## Metabolite changes in Saccharomyces cerevisiae lacking GSH1 compared with wild type

Yeast cells with GSH1 deleted were compared with wild-type cells in synthetic complete medium. GSH1 encodes gamma-glutamylcysteine synthetase, which joins glutamate and cysteine in the first committed step of glutathione synthesis. Without it, cells lose glutathione, their main thiol redox buffer, which also helps bind and detoxify copper.

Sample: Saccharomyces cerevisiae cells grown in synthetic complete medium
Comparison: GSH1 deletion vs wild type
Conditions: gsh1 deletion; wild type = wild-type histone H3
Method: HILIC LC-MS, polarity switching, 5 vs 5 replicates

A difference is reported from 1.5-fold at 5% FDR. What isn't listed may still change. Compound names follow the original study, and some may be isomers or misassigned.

Of 120 compounds compared, 31 were higher and 21 lower in “gsh1 deletion” than in “wild type”.

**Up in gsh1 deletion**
compound	fold
S-Adenosylmethionine	9.3x
Fructose 1,6-bisphosphate	8.3x
Tyrosine	6.1x
Phosphocholine	5x
NADP+	4.6x
Glycerophosphocholine	4.3x
Citric acid or Isocitric acid	3.8x
Tryptophan	3.8x
Choline	3.2x
Glucose	3.1x
6-Phosphogluconic acid	2.7x
Phenylalanine	2.7x
Carnitine	2.6x
CDP	2.5x
cis-Aconitic acid	2.5x
dCTP	2.4x
Riboflavin	2.4x
Alanine	2.3x
Erythrose 4-phosphate	2.2x
Cystathionine	2.2x
CTP	2.1x
dTTP	2.1x
CAR 2:0	1.9x
Fructose 1-phosphate	1.9x
Valine	1.9x
Picolinic acid	1.9x
GDP	1.7x
2-Hydroxyglutaric acid	1.6x
Leucine or Isoleucine	1.6x
Sedoheptulose 7-phosphate	1.5x

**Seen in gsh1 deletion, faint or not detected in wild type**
metabolite	replicates_detected
Cystine	5/5

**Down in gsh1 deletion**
name	fold
Glutathione disulfide	1200x
Glutathione	370x
Succinic acid	9.5x
CoA	3.8x
Argininosuccinic acid	3.6x
NADH	3.1x
UMP	2.8x
Phosphoethanolamine	2.4x
PE	2.2x
Quinolinic acid	2.2x
IMP	2.1x
Pyruvic acid	2.1x
Phosphoenolpyruvic acid	2x
Lauric acid	1.9x
S-Adenosylhomocysteine	1.8x
Carbamoylaspartic acid	1.8x
Aspartic acid	1.8x
Arginine	1.7x
N6,N6,N6-Trimethyllysine	1.5x
Proline	1.5x
Myristic acid	1.5x

Glutathione and glutathione disulfide fall to near the detection limit, as expected when the pathway's first enzyme is missing. Cystine was detected only in the mutant, and S-adenosylmethionine and cystathionine are raised, which fits a build-up of sulfur amino acid metabolites upstream of the blocked step. Succinic acid is strongly reduced, while citrate or isocitrate and cis-aconitic acid are higher.